Title: Mouse metaphase II oocytes with the zona pellucida removed versus left intact

The zona pellucida is an extracellular coat built mainly from the glycoproteins ZP1, ZP2 and ZP3. It surrounds the mammalian egg and mediates sperm binding. To see what the coat contributes to an oocyte proteome, mature metaphase II mouse oocytes were measured either with the zona stripped away or with it intact, using label-free data-independent acquisition mass spectrometry.

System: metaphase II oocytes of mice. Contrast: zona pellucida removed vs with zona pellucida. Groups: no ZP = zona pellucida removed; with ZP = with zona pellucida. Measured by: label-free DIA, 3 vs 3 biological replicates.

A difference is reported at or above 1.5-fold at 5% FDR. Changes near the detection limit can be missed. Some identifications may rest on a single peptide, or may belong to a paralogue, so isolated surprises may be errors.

Of 2986 proteins tested, none was higher and 8 lower in “no ZP” than in “with ZP”.

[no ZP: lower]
gene	protein_name	factor	same_direction_in
Zp3	Zona pellucida sperm-binding protein 3	70-fold	3/3
Zp2	Zona pellucida sperm-binding protein 2	56-fold	3/3
Zp1	Zona pellucida sperm-binding protein 1	38-fold	3/3
Mfge8	Lactadherin	8.9-fold	3/3
Htra1	Serine protease HTRA1	4.5-fold	3/3
Prune2	Protein prune homolog 2	3.1-fold	3/3
Serinc5	Serine incorporator 5	3-fold	2/2
Plxnb2	Plexin-B2	2.1-fold	3/3

The strongest decreases after zona removal are the three zona glycoproteins Zp3, Zp2 and Zp1, which is what removing the coat should produce. Smaller decreases in the secreted proteins Mfge8 and Htra1 fit material held within the zona or the space beneath it, rather than inside the oocyte. No protein passed the test as higher after removal.